CORO1C – Coronin, Equus caballus

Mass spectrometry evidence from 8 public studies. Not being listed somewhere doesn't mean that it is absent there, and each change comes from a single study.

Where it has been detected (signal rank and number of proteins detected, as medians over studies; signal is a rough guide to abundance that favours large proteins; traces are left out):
synovial fluid	rank 190 of 670 (1 study)
superficial digital flexor tendon	rank 520 of 4600 (1 study)
dental pulp	rank 230 of 880 (1 study)
common digital extensor tendon	rank 490 of 3800 (1 study)
deep digital flexor tendon	rank 540 of 3900 (1 study)
myofibroblasts	rank 590 of 3200 (1 study)
articular cartilage	rank 1000 of 3000 (1 study)
right ventricle	rank 1800 of 4600 (1 study)
left ventricle	rank 2000 of 4500 (1 study)
right atrium	rank 1900 of 3900 (2 studies, 1700 to 2100)
left atrium	rank 1800 of 3100 (3 studies, 1300 to 2100)